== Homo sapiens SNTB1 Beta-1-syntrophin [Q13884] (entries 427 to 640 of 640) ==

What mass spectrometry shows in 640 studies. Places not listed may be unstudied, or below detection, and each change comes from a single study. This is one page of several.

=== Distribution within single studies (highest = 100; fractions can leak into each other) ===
• HepG2 cells 100, Huh7 cells 75, Hep3B cells 35, HuH-6 cells 27, down to SNU-182 cells 3
• U266 cells extracellular vesicles 100, H929 cells extracellular vesicles 2
• Panc 10.05 cells 100, HPAC cells 11
• HepG2 cells 100, GAMG cells 1, HEK293 cells 1, LNCaP cells 1, down to MCF7 cells 1
• HepG2 cells 100, Huh7 cells 75, Hep3B cells 35, Huh-6 cells 27, down to PH5CH-LTm cells 2
• GIN28 cells membranes 100, astrocytes membranes 68, GIN8 cells membranes 23
• KURAMOCHI cells 100, JHOC-5 cells 81, IGROV1 cells 61, NIH:OVCAR-3 cells 58, down to CaOV3 cells 33
• fractions of DiFi cells: extracellular vesicles 100, heavy extracellular vesicles 5
• NOMO-1 cells 100, K562 cells 17, MOLM-16 cells 13

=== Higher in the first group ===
• 6 Gy irradiation (48 h) vs untreated, in PBRM1 knockout cells [human 1BR3-hTERT immortalized fibroblasts]: 1.7× (n=2)
• osteogenic induction for 14 days vs growth medium (day 0), mock control cells [human ASC/TERT1 adipose-derived mesenchymal stem cells carrying an empty vector]: 4.7× (n=3)
• osteogenic induction for 14 days vs growth medium (day 0), control shRNA cells [human ASC/TERT1 adipose-derived mesenchymal stem cells carrying a control shRNA vector]: 3.4× (n=3)
• 24 h after induction vs uninduced, both DMSO vehicle [chromatin fraction of human BLaER1 cells]: 6.2× (n=3)
• 30 days of differentiation vs undifferentiated stem cells [human neocortex-derived neuroepithelial stem cell cultures]: 11× (n=3)
• 60 days of differentiation vs undifferentiated stem cells [human neocortex-derived neuroepithelial stem cell cultures]: 33× (n=3)
• 90 days of differentiation vs undifferentiated stem cells [human neocortex-derived neuroepithelial stem cell cultures]: 36× (n=3)
• 120 days of differentiation vs undifferentiated stem cells [human neocortex-derived neuroepithelial stem cell cultures]: 36× (n=2)
• MRPS27 knockout vs wild type [human HEK293 cells]: 1.8× (n=4)
• MRPS31 knockout vs wild type [human HEK293 cells]: 2× (n=4)
• doxycycline-induced AFG3L2 E408Q vs uninduced (DMSO) [human HEK cells with inducible His-tagged AFG3L2]: 1.5× (n=5)
• doxycycline-induced SPG7 E409Q vs uninduced (DMSO) [human HEK cells with inducible His-tagged SPG7]: 1.5× (n=5)
• PNPLA3-I148M vs wild-type PNPLA3 [human Hep3B hepatoma cells with endogenous PNPLA3 (HiBiT-tagged)]: 1.4× (n=8)
• PNPLA3-I148M vs wild-type PNPLA3, both treated with oleic acid for 16 h [human Hep3B hepatoma cells with endogenous PNPLA3 (HiBiT-tagged)]: 1.4× (n=8)
• HNF4A DNA-binding domain deletion vs wild type, at day 9 [hepatic progenitor cells (day 9 of differentiation) derived from human embryonic stem cells]: 1.5× (n=4)
• PHD2 and GSTP1 double knockout vs control [human HT29 colorectal cancer cells]: 1.8× (n=3)
• 25 µM mitragynine (24 h) vs DMSO vehicle [human HT-29 colorectal adenocarcinoma cells]: 2× (n=5)
• 50 µM mitragynine (24 h) vs DMSO vehicle [human HT-29 colorectal adenocarcinoma cells]: 1.9× (n=5)
• day 7 vs day 0 of differentiation [human imBMEP-A immortalized bone marrow erythroid progenitor cells]: 2.2× (n=8)
• replicative senescent vs proliferative [NP-40-insoluble fraction of human IMR90 lung fibroblasts]: 1.8× (n=4)
• replicative senescent vs proliferative, both ATP-supplemented [NP-40-insoluble fraction of human IMR90 lung fibroblasts]: 1.6× (n=4)
• replicative senescent vs proliferative [total lysate of human IMR90 lung fibroblasts]: 1.5× (n=4)
• DMAG-17 (3 days) vs untreated [proliferative early-passage human IMR90 lung fibroblasts]: 1.6× (n=3)
• serum starvation (0.01% FBS, 1 day) vs complete medium [proliferative early-passage human IMR90 lung fibroblasts]: 2× (n=3)
• replicative senescence vs proliferative cells [human IMR90 lung fibroblasts]: 1.7× (n=4)
• replicative senescence vs proliferative [human IMR90 lung fibroblasts]: 1.8× (n=4)
• replicative senescence vs proliferative, both treated with 8 uM Bortezomib for 4 h [human IMR90 lung fibroblasts]: 1.8× (n=4)
• induced hepatocytes vs iPSCs, both control [induced hepatocytes differentiated from human iPSCs in culture vs human induced pluripotent stem cells]: 5.4× (n=5)
• day 7 of neuronal differentiation vs undifferentiated iPSCs [human KOLF2.1J iPSCs differentiated into neurons in culture]: 4× (n=5)
• day 10 of neuronal differentiation vs undifferentiated iPSCs [human KOLF2.1J iPSCs differentiated into neurons in culture]: 5.6× (n=5)
• day 14 of neuronal differentiation vs undifferentiated iPSCs [human KOLF2.1J iPSCs differentiated into neurons in culture]: 4.2× (n=5)
• day 28 of neuronal differentiation vs undifferentiated iPSCs [human KOLF2.1J iPSCs differentiated into neurons in culture]: 11× (n=5)
• day 11 of differentiation vs day 0 iPSCs [human Ff-I01 iPSCs differentiated into hepatocyte-like cells in 2D culture]: 2× (n=3)
• day 13 of differentiation vs day 0 iPSCs [human Ff-I01 iPSCs differentiated into hepatocyte-like cells in 2D culture]: 3.8× (n=3)
• day 17 of differentiation vs day 0 iPSCs [human Ff-I01 iPSCs differentiated into hepatocyte-like cells in 2D culture]: 19× (n=2)
• day 21 of differentiation vs day 0 iPSCs [human Ff-I01 iPSCs differentiated into hepatocyte-like cells in 2D culture]: 9.9× (n=3)
• pitavastatin (24 h) vs DMSO, in BRAF-inhibitor resistant cells [human K029A melanoma cells]: 1.4× (n=3)
• chromophobe renal cell carcinoma tumour vs adjacent healthy kidney tissue [adjacent non-tumour kidney tissue from patients with chromophobe renal cell carcinoma]: 5.5× (n=10)
• differentiation day 1 (24 h) vs proliferating myoblasts (day -1) [immortalized human KM155C25 skeletal muscle satellite cells]: 1.9× (n=3)
• differentiation day 2 (48 h) vs proliferating myoblasts (day -1) [immortalized human KM155C25 skeletal muscle satellite cells]: 2.6× (n=3)
• differentiation day 3 (72 h) vs proliferating myoblasts (day -1) [immortalized human KM155C25 skeletal muscle satellite cells]: 3.5× (n=3)
• differentiation day 4 (96 h) vs proliferating myoblasts (day -1) [immortalized human KM155C25 skeletal muscle satellite cells]: 4.3× (n=3)
• A-83-01 vs no inhibitor, both with TGFb [human LX2 hepatic stellate cells]: 2.1× (n=3)
• palbociclib (7 days) vs DMSO, in serum-containing medium [human MDA-MB-231 breast cancer cells]: 1.9× (n=2)
• palbociclib (7 days) vs DMSO, serum-free medium for the last 24 h [human MDA-MB-231 breast cancer cells]: 1.8× (n=3)
• PMA (96 h) vs untreated [human MO3.13 oligodendroglial cell line]: 2.3× (n=3)
• PMA vs untreated [human MO3.13 oligodendroglial cell line]: 1.8× (n=3)
• CAF-induced MDSC vs immature dendritic cells [monocyte-derived myeloid cells from healthy human blood donors]: 6.8× (n=3)
• EZH2 inhibitor vs DMSO [human OCI-Ly8 diffuse large B cell lymphoma cells]: 1.6× (n=4)
• DOT1L inhibitor plus EZH2 inhibitor vs DMSO [human OCI-Ly8 diffuse large B cell lymphoma cells]: 1.6× (n=4)
• day 59 duct-like organoids vs day 13 pancreatic progenitors [pancreatic cells differentiated in vitro from human embryonic stem cell line HUES8]: 1.6× (n=3)
• PC3 prostate cancer cells vs benign RWPE-1 cells, both in MEM [human PC3 prostate cancer cells vs human RWPE-1 benign prostate epithelial cells]: quantified only in PC3 (n=3)
• day 3 vs day 0 of neuronal induction, 2D culture [human ReNcell neural stem cells differentiated into neurons]: 1.7× (n=2)
• day 8 vs day 0 of neuronal induction, 2D culture [human ReNcell neural stem cells differentiated into neurons]: 3.4× (n=2)
• day 18 vs day 0 of neuronal induction, 2D culture [human ReNcell neural stem cells differentiated into neurons]: 4.2× (n=2)
• day 3 vs day 0 of neuronal induction, 3D culture [human ReNcell neural stem cells differentiated into neurons]: 1.9× (n=2); this study has 2 more such comparisons
• semantic dementia vs non-demented controls [laser-microdissected grey matter of temporal cortex from human post-mortem brain]: 2.5× (n=22)
• aging vs control [human WI-38 fibroblast cells]: 2×

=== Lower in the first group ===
• BRAF inhibitor-resistant vs sensitive A375 cells [human A375 melanoma cells]: 2.3× (n=3)
• CR-1-31-B (10 nM, 36 h) vs DMSO [BRAF-inhibitor-resistant human A375R melanoma cells selected with PLX4032]: 1.6× (n=4)
• BRAF-inhibitor-resistant A375R vs parental A375, both DMSO-treated [BRAF-inhibitor-resistant human A375R melanoma cells selected with PLX4032 vs human A375 melanoma cells]: 1.6× (n=4)
• EBV infection (4 days) vs uninfected [primary B cells isolated from human peripheral blood and cultured]: 1.9× (n=3)
• EBV infection (7 days) vs uninfected [primary B cells isolated from human peripheral blood and cultured]: 1.8× (n=3)
• BT-549 triple-negative breast cancer cells vs non-tumorigenic MCF-10A cells [human BT-549 breast cancer cells vs human MCF-10A breast epithelial cells]: 2.2× (n=9)
• development group (neonates and infants) vs children and adults [brain microvessels isolated from post-mortem human cortex]: 2.6× (n=10)
• differentiated cells vs stem cells [differentiated epithelial cells of human colon organoids grown in vitro vs stem cells of human colon organoids grown in vitro]: 1.8× (n=3)
• cortical organoids (IDMA medium) vs undifferentiated iPSCs [10-week cortical organoids differentiated from human induced pluripotent stem cells vs human induced pluripotent stem cells (UCLiOO017-A-1 line)]: quantified only in iPSC (n=3)
• 14 days of differentiation (PBS) vs undifferentiated [human neural stem cells differentiated in culture for 14 days vs human neural stem cells in culture]: quantified only in undifferentiated (n=3)
• embryoid bodies vs iPSCs [embryoid bodies differentiated from human hi12 iPSCs vs human hi12 induced pluripotent stem cells]: 1.5× (n=3)
• embryoid body differentiation vs undifferentiated stem cells [embryoid bodies differentiated from human HS980 embryonic stem cells vs human HS980 embryonic stem cells]: 1.3× (n=3)
• orthochromatic stage vs polychromatophilic stage [FACS-sorted erythroid cells from in vitro differentiation of human CD34+ hematopoietic stem and progenitor cells]: 3.3× (n=4)
• neoplastic parenchyma vs histologically healthy acinar parenchyma [microdissected parenchymal regions of pancreas from pancreatic ductal adenocarcinoma patients]: 4.5× (n=9)
• 5 µM FRB44 vs untreated [patient-derived GNS166 glioma stem cells cultured as adherent neural stem cell cultures]: 1.5× (n=4)
• 5 µM FRB56 vs untreated [patient-derived GNS166 glioma stem cells cultured as adherent neural stem cell cultures]: 1.6× (n=4)
• GTPBP8 knockout vs wild type [mitochondria isolated from human HEK293 cells]: 1.8× (n=3)
• AOX expression in COX6B1 knockout vs COX6B1 knockout [human HEK293 cells]: 1.6× (n=3)
• ATPAF1, ATPAF2 and FMC1 triple knockout vs wild type [mitoplasts from human HEK293 cells]: 2.1× (n=2)
• MG132 vs DMSO in complete medium [human HEK293T cells]: 2.1× (n=4)
• MLN4924 vs DMSO in complete medium [human HEK293T cells]: 2× (n=4)
• HNF4A DNA-binding domain deletion vs wild type, at day 16 [immature hepatocytes (day 16 of differentiation) derived from human embryonic stem cells]: 2× (n=4)
• HCMV infection (72 h) vs mock, in wild-type cells [human HFF-1 foreskin fibroblasts]: 1.7× (n=4)
• HCMV infection (72 h) vs mock, in ZAP knockout cells [human HFF-1 foreskin fibroblasts]: 1.6× (n=4)
• vaccinia virus infection (18 h) vs mock [human HFFF-TERT fibroblasts, cell-surface glycoprotein enrichment]: 3.2× (n=2)
• Ngn2-induced neurons (18 days) vs hiPSCs [human hiPSC-derived Ngn2-induced neurons vs human hiPSCs]: 2.9× (n=2)
• day 1 vs day 0 of neuronal differentiation [H9 human embryonic stem cells differentiating into induced neurons by NGN2 induction]: 1.4× (n=2)
• day 2 vs day 0 of neuronal differentiation [H9 human embryonic stem cells differentiating into induced neurons by NGN2 induction]: 2.3× (n=2)
• day 4 vs day 0 of neuronal differentiation [H9 human embryonic stem cells differentiating into induced neurons by NGN2 induction]: 4.8× (n=2)
• day 6 vs day 0 of neuronal differentiation [H9 human embryonic stem cells differentiating into induced neurons by NGN2 induction]: 9.6× (n=2); this study has 3 more such comparisons
• day 7 of neuronal induction vs undifferentiated iPSCs [human iPSC-derived cells carrying doxycycline-inducible NGN2, cultured feeder-free]: quantified only in iPSC (n=3)
• day 14 of neuronal induction vs undifferentiated iPSCs [human iPSC-derived cells carrying doxycycline-inducible NGN2, cultured feeder-free]: quantified only in iPSC (n=3)
• iPSC 201B7 vs parental dermal fibroblasts [human induced pluripotent stem cells 201B7 vs human dermal fibroblasts HDF1388 in culture]: 1.9× (n=3)
• lesional vs non-lesional skin of psoriasis patients [laser-microdissected inner epidermis (excluding stratum corneum) of human skin biopsies]: 2.2× (n=8)
• lesional psoriasis skin vs healthy control skin [laser-microdissected inner epidermis (excluding stratum corneum) of human skin biopsies]: 3.9× (n=8)
• TNFα and IL-1β stimulation (14 days) vs unstimulated [small extracellular vesicles from the supernatant of human iPSC-derived astrocytes]: 10× (n=5)
• pro-fibrotic conditions (no bFGF, higher seeding density) vs control (bFGF) [decellularized extracellular matrix deposited by iPSC-derived cardiac fibroblasts]: 2.6× (n=3)
• passage 0 vs day 17 of differentiation [human induced pluripotent stem cells differentiated into keratinocytes in culture]: quantified only in Day 17 (n=5)
• day 1 vs day 0 of doxycycline-induced NGN3 differentiation [human NGN3-inducible iPSC-derived neurons (NGN3m line) differentiated in culture]: 1.7× (n=3)
• day 3 vs day 0 of doxycycline-induced NGN3 differentiation [human NGN3-inducible iPSC-derived neurons (NGN3m line) differentiated in culture]: quantified only in Day 0 (n=3)
• day 5 vs day 0 of doxycycline-induced NGN3 differentiation [human NGN3-inducible iPSC-derived neurons (NGN3m line) differentiated in culture]: quantified only in Day 0 (n=3)
• day 4 of differentiation vs day 0 iPSCs [human Ff-I01 iPSCs differentiated into hepatocyte-like cells in 2D culture]: 2.3× (n=2)
• basal-out suspension culture vs Matrigel culture, both in differentiation medium for 6 days [human jejunal enteroids derived from adult stem cells]: 2.8× (n=4)
• apical-out suspension culture vs Matrigel culture, both in differentiation medium for 6 days [human jejunal enteroids derived from adult stem cells]: 3.7× (n=4)
• chronic BRAF-inhibitor resistant vs parental, both DMSO-treated [human K029A melanoma cells]: 2.1× (n=3)
• pitavastatin plus GGPP vs pitavastatin alone, in BRAF-inhibitor resistant cells [human K029A melanoma cells]: 1.6× (n=3)
• day 34 vs day 22 of differentiation [kidney organoids differentiated from human induced pluripotent stem cells]: 6× (n=3)
• lymphocyte-rich hepatocellular carcinoma vs adjacent normal tissue [formalin-fixed paraffin-embedded liver tissue from patients with hepatocellular carcinoma]: 1.9× (n=13)
• severe alcohol-related hepatitis vs healthy liver [RIPA-soluble protein fraction of human liver tissue]: 2× (n=11)
• severe alcohol-related hepatitis vs healthy liver [RIPA-insoluble protein fraction of human liver tissue]: 2.8× (n=11)
• lung tumor vs normal tumor-adjacent tissue [lung tissue of non-small cell lung cancer patients]: 2.5× (n=25)
• fibrotic honeycomb airways vs non-fibrotic control airways [airway cells laser-microdissected from human lung tissue sections]: 1.5× (n=6)
• squamous cell carcinoma vs adenocarcinoma [early-stage non-small cell lung cancer tumours]: 1.7× (n=32)
• large cell carcinoma vs adenocarcinoma [early-stage non-small cell lung cancer tumours]: 1.5× (n=22)
• long-term estrogen-deprived (LTED) vs parental, both serum-starved and unstimulated [human MCF7 breast cancer cells]: quantified only in parental 0 min (n=3)
• 100 nM crenolanib vs DMSO control [extracellular vesicles secreted by human MOLM-14 acute myeloid leukemia cells]: 1.6× (n=3)
• 10 nM crenolanib plus 50 nM HPI-1 vs DMSO control [extracellular vesicles secreted by human MOLM-14 acute myeloid leukemia cells]: 1.4× (n=3)
• interleukin-4 (M2a polarisation) vs M-CSF-only control [surface proteins of human monocyte-derived macrophages differentiated in culture from CD14+ blood monocytes]: 4.9× (n=2)
• ONECUT2 induction with doxycycline vs uninduced [human NCI-H510 small cell lung cancer cells with doxycycline-inducible ONECUT2]: 2.7× (n=4)
• acinar cell carcinoma vs normal [formalin-fixed paraffin-embedded pancreas tissue from people]: 2.5× (n=9)
• pancreatoblastoma vs normal [formalin-fixed paraffin-embedded pancreas tissue from people]: 4.1× (n=9)
• pancreatic ductal adenocarcinoma vs normal [formalin-fixed paraffin-embedded pancreas tissue from people]: 31× (n=9)
• STAU1 knockdown vs control [human RD embryonal rhabdomyosarcoma cells]: 2.7× (n=3)
• 48 h after enzymatic dissociation vs undissociated monolayer [human induced pluripotent stem cell-derived retinal pigment epithelium monolayers]: 1.8× (n=3)
• CTCF degradation by IAA (48 h) vs untreated [human SEM B-cell acute lymphoblastic leukemia cells carrying an auxin-inducible degron on CTCF]: 1.3× (n=3)
• oxaliplatin vs untreated, both with OGT knockdown [human SW620 colorectal cancer cells]: quantified only in siOGT (n=3)
• temozolomide for 6 days vs untreated [human U251 glioblastoma cells under continuous temozolomide treatment]: 1.8× (n=5)
• temozolomide for 10 days vs untreated [human U251 glioblastoma cells under continuous temozolomide treatment]: 2.3× (n=5)
• temozolomide for 13 days vs untreated [human U251 glioblastoma cells under continuous temozolomide treatment]: 1.5× (n=5)
• temozolomide for 21 days vs untreated [human U251 glioblastoma cells under continuous temozolomide treatment]: 1.9× (n=5)

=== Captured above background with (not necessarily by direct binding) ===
• 6psHA pull-down vs biotin alone [pull-downs with NeutrAvidin beads from lysates of human bone marrow stromal cells]: quantified only in 6psHA (n=5)
• 2E7 antibody pull-down vs control IgG pull-down, both with in situ crosslinking [antibody pull-downs from live cultured human cells]: quantified only in 2E7 crosslinked (n=2)
• tcDNA TSB-C1 pull-down vs beads alone [streptavidin bead pull-downs from lysates of differentiated human KM571 muscle cells]: 4.5× (n=3)
• Kir2.1 wild-type BioID vs transmembrane control BioID [BirA*-FLAG bait BioID streptavidin pull-downs from human Flp-In T-REx 293 cells]: quantified only in Kir2.1 WT (n=3)
• p53 pull-down vs IgG control, in starvation medium [anti-p53 (DO1) RIME pull-downs from nuclei of human HepG2 cells]: quantified only in p53 starvation (n=3)
• galectin-9 IP vs isotype IgG IP [anti-galectin-9 immunoprecipitates from human monocyte-derived dendritic cells vs anti-IgG isotype control immunoprecipitates from human monocyte-derived dendritic cells]: quantified only in Gal9 IP (n=3)
• STAT1-TurboID vs TurboID-GFP, both with IFN-α2 for 20 min [streptavidin pull-downs of biotinylated proteins from human MRC-5/hTERT lung fibroblasts expressing TurboID fusions]: quantified only in STAT1 20 min (n=3)
• MFN2 pull-down vs IgG control pull-down, in wild-type cells [anti-MFN2 immunoprecipitations from human MShef11 embryonic stem cells vs anti-IgG control immunoprecipitations from human MShef11 embryonic stem cells]: 2.6× (n=3)
• BirA-KINDLIN3 vs wild type, both with biotin [streptavidin pull-downs from human NB4 promyelocytic leukemia cells differentiated with ATRA for 7 days]: 13× (n=3)
• BirA-KINDLIN3 vs wild type, both without added biotin [streptavidin pull-downs from human NB4 promyelocytic leukemia cells differentiated with ATRA for 7 days]: 3.1× (n=3)
• anti-BOLL pull-down vs IgG control pull-down [immunoprecipitates from oocyte-like cells differentiated from human H9 embryonic stem cells with BMP4 and BOLL overexpression]: quantified only in anti-BOLL (n=2)
• LAMTOR1-GFP pull-down vs GFP alone, in USP32 wild-type cells [GFP-Trap pull-downs from transfected human RPE-1 cells]: quantified only in USP32 WT (n=3)
• StcE E447D pull-down vs unenriched lysate [StcE E447D mucin pull-downs from human SK-BR-3 breast cancer cell lysate vs human SK-BR-3 breast cancer cell lysate]: 20× (n=3)

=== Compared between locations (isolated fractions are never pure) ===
• immune-enriched vs tumor-enriched cellular neighborhood [archival FFPE triple-negative breast cancer tissue, laser-microdissected cellular neighborhoods]: 3.2× higher (n=4)
• isolated cerebral vessels vs bulk cortical tissue [cortical brain tissue of healthy adult humans]: 4.9× higher (n=4)
• exomeres vs extracellular vesicle pellet, 2D culture [conditioned medium of human DiFi colorectal cancer cells]: quantified only in EV pellet 2D (n=3)
• supermeres vs extracellular vesicle pellet, 2D culture [conditioned medium of human DiFi colorectal cancer cells]: quantified only in EV pellet 2D (n=3)
• heavy EVs vs small EVs [conditioned medium of human DiFi colorectal cancer cells grown in a 3D hollow-fiber bioreactor]: 7.7× lower (n=4)
• non-vesicular fraction vs small EVs [conditioned medium of human DiFi colorectal cancer cells grown in a 3D hollow-fiber bioreactor]: quantified only in Small EVs (n=4)
• fibroblastic foci vs IPF alveoli [laser-capture microdissected formalin-fixed lung tissue from humans]: 1.5× lower (n=12)
• fibroblasts vs iPSCs [Homo sapiens]: 1.9× higher (n=3)
• nuclear vs cytoplasmic fraction, mock-infected [Homo sapiens foreskin fibroblasts]: 4.5× higher (n=3)
• plasma membrane vs whole cell lysate [Homo sapiens HEK293 cells]: 14× higher (n=3)
• hepatic stellate cells vs hepatocytes [Homo sapiens]: 32× lower (n=3)
• HepG2 cells vs PH5CH hepatocytes [Homo sapiens]: 11× higher (n=3)
• HT-29 cells vs iPSCs [Homo sapiens]: 1.7× higher (n=3)
• Huh-7 Lunet hepatoma cells vs HEK293 cells [Homo sapiens]: quantified only in Huh-7 Lunet (n=4)
• HUVECs vs iPSCs [Homo sapiens]: quantified only in iPSC (n=3)
• 100,000 g pellet vs 10,000 g pellet [extracellular vesicles from conditioned medium of human Jurkat cells]: 2.6× higher (n=3)
• KURAMOCHI vs OVSAHO cells [Homo sapiens]: 2× higher (n=6)
• KURAMOCHI vs NIHOVCAR3 cells [Homo sapiens]: 1.7× higher (n=6)
• KURAMOCHI vs CAOV3 cells [Homo sapiens]: 3× higher (n=6)
• CD44-negative GLAST-negative oligodendrocyte-like cells vs CD44-positive GLAST-positive astrocyte-like cells [sorted cells of the IDH1-mutant astrocytoma-derived line LGG275 after growth factor withdrawal]: 1.8× lower (n=3)
• liver sinusoidal endothelial cells vs hepatocytes [Homo sapiens]: quantified only in Hepatocytes (n=3)
• monocytes vs CD8+ T cells [Homo sapiens]: 2.8× higher (n=4)
• ductal organoids vs exocrine tissue [Homo sapiens]: 3.6× lower (n=2)
• islets vs exocrine tissue, non-pregnant [Homo sapiens]: 5.4× lower (n=6)
• RKO cells vs iPSCs [Homo sapiens]: 3.6× lower (n=3)
• type II vs type I fibers, before training [Homo sapiens skeletal muscle]: 1.7× higher (n=12)
• type II vs type I fibers, before training [Homo sapiens skeletal muscle]: 1.6× higher (n=12)
• small extracellular vesicles vs cell lysate [human SW620 colorectal cancer cells]: quantified only in SW620 sEV (n=3)
• large extracellular vesicles vs cell lysate [human SW620 colorectal cancer cells]: quantified only in SW620 lEV (n=3)
• small membrane-bound remnants vs cell lysate [human SW620 colorectal cancer cells]: quantified only in SW620 sMB-R (n=3)
• type 2 vs type 1 fibres, before training [Homo sapiens]: 1.6× higher (n=5)
• whole adipose tissue vs stromal vascular fraction [Homo sapiens]: 2.4× higher (n=7)

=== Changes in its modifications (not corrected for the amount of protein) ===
• S126 phosphorylation (Q13884): 10% serum (10 min) vs untreated [human cardiac myocytes (HCM) in culture]: 2.3× higher (n=4)
• S219 phosphorylation (Q13884): DYRK1B-SFB overexpression (doxycycline, 36 h) vs DYRK1B control line [human RPE1 epithelial cells]: 1.4× lower (n=2)
• S219 phosphorylation (Q13884): kinase-dead DYRK1A(K188R)-SFB vs wild-type DYRK1A-SFB overexpression [human RPE-1 retinal pigment epithelial cells]: 1.4× lower (n=4)
• S219 phosphorylation (Q13884): 2 µM rosiglitazone vs solvent control [differentiated human SGBS adipocytes at day 12]: 3.6× higher (n=4)
• S219 phosphorylation (Q13884): LB-100 (4 µM, 12 h) vs untreated [human SW-480 colorectal adenocarcinoma cells]: 1.7× lower (n=4)
• S225 phosphorylation (Q13884): 10% serum (10 min) vs untreated [human BT-474 cells]: 35× higher (n=4)
• S225 phosphorylation (Q13884): 10% serum (10 min) vs untreated [human cardiac myocytes (HCM) in culture]: 4.5× higher (n=4)
• S225 phosphorylation (Q13884): 10% serum (10 min) vs untreated [human DLD-1 cells]: 12× higher (n=4)
• S225 phosphorylation (Q13884): 10% serum (10 min) vs untreated [human HepG2 cells]: 2.3× higher (n=4)
• S225 phosphorylation (Q13884): 10% serum (10 min) vs untreated [human ML-1 cells]: 4.7× higher (n=4)
• S225 phosphorylation (Q13884): trametinib (1 µM, 2 h) vs DMSO [human WM239a melanoma cells stably expressing BRAF V600E]: 17× lower (n=4)
• S389 phosphorylation (Q13884): 18 nM carfilzomib (24 h) vs DMSO [human MM.1S multiple myeloma cells]: 4.2× higher (n=3)
• S389 phosphorylation (Q13884): cisplatin for 24 h vs untreated, V5-CT45 cells [human OVCAR5 ovarian cancer cells]: 1.8× lower (n=4)
• S389 phosphorylation (Q13884): okadaic acid vs untreated [human retinal pigment epithelial cells]: 1.3× lower (n=3)
• S389 phosphorylation (Q13884): DYRK1B-SFB overexpression (doxycycline, 36 h) vs DYRK1B control line [human RPE1 epithelial cells]: 1.6× lower (n=2)
• S389 phosphorylation (Q13884): DYRK1A(WT)-SFB overexpression vs parental [human RPE-1 retinal pigment epithelial cells]: 1.3× higher (n=4)
• S389 phosphorylation (Q13884): kinase-dead DYRK1A(K188R)-SFB vs wild-type DYRK1A-SFB overexpression [human RPE-1 retinal pigment epithelial cells]: 1.6× lower (n=4)
• S389 phosphorylation (Q13884): 8 days vs 0 min of differentiation [human pluripotent stem cells differentiating into cerebral organoids]: 1.3× lower (n=4)
• S87 phosphorylation (Q13884): CRP-XL (10 µg/ml, 5 min) vs resting [washed blood platelets from healthy adult volunteers]: 1.5× higher (n=5)
• S87 phosphorylation (Q13884): Salmonella infection (30 min) vs uninfected [human HCT116 cells]: 2.1× lower (n=3)
• S87 phosphorylation (Q13884): monkeypox virus infection (24 h) vs mock [human foreskin fibroblast HFF-1 cells]: 1.8× higher (n=5)
• S87 phosphorylation (Q13884): okadaic acid vs untreated [human retinal pigment epithelial cells]: 1.8× higher (n=3)
• S87 phosphorylation (Q13884): DYRK1B-SFB overexpression (doxycycline, 36 h) vs DYRK1B control line [human RPE1 epithelial cells]: 1.4× higher (n=2)
• S87 phosphorylation (Q13884): DYRK1A(WT)-SFB overexpression vs parental [human RPE-1 retinal pigment epithelial cells]: 1.4× higher (n=4)
• S87 phosphorylation (Q13884): kinase-dead DYRK1A(K188R)-SFB vs wild-type DYRK1A-SFB overexpression [human RPE-1 retinal pigment epithelial cells]: 1.8× lower (n=4)
• S87 phosphorylation (Q13884): 2 µM rosiglitazone vs solvent control [differentiated human SGBS adipocytes at day 12]: 1.6× higher (n=4)
• S87 phosphorylation (Q13884): differentiated adipocytes (solvent) vs preadipocytes [differentiated human SGBS adipocytes at day 12 vs human SGBS preadipocytes]: 7.4× higher (n=4)
• S87 phosphorylation (Q13884): 4 days vs 0 min of differentiation [human pluripotent stem cells differentiating into cerebral organoids]: 1.4× lower (n=4)
• S87 phosphorylation (Q13884): 8 days vs 0 min of differentiation [human pluripotent stem cells differentiating into cerebral organoids]: 1.5× lower (n=4)
• T214 phosphorylation (Q13884): okadaic acid vs untreated [human retinal pigment epithelial cells]: 1.3× lower (n=3)
• T214 phosphorylation (Q13884): DYRK1B-SFB overexpression (doxycycline, 36 h) vs DYRK1B control line [human RPE1 epithelial cells]: 2.3× lower (n=2)
• T214 phosphorylation (Q13884): 2 µM rosiglitazone vs solvent control [differentiated human SGBS adipocytes at day 12]: 17× higher (n=4)